Gluconacetobacter diazotrophicus ackA – Acetate kinase

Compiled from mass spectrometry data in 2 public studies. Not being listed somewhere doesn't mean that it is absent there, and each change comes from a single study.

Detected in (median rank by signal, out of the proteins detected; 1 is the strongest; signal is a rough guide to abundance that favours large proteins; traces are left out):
• cultured cells [#390 of 690 (1 study)]

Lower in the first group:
• Gluconacetobacter diazotrophicus PAL5 cells grown to exponential phase | 2.5 mM CoCl2 vs untreated | 1.8× (n=3)
• Gluconacetobacter diazotrophicus PAL5 cell cultures | 3.5 mM zinc chloride (12 h) vs untreated | 2× (n=3)